== Danio rerio dnm1a, dynamin GTPase [A0A8M2BG30] ==

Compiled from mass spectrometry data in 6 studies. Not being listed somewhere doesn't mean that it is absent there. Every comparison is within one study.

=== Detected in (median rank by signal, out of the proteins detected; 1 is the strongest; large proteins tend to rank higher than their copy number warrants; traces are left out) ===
larva: rank 190 of 6000 (1 study)
eye: rank 180 of 2700 (1 study)
larval trunk: rank 390 of 5700 (1 study)
telencephalon: rank 240 of 700 (1 study)
tectum and habenula: rank 280 of 720 (1 study)
medulla oblongata: rank 330 of 580 (1 study)
embryo: rank 1800 of 7700 (1 study)
ventricle: rank 3300 of 5000 (1 study)
atrium: rank 3500 of 5300 (1 study)

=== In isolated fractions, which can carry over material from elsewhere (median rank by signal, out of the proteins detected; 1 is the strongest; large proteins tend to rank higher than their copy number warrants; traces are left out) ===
retina photoreceptors, outer segments: rank 62 of 1000 (1 study)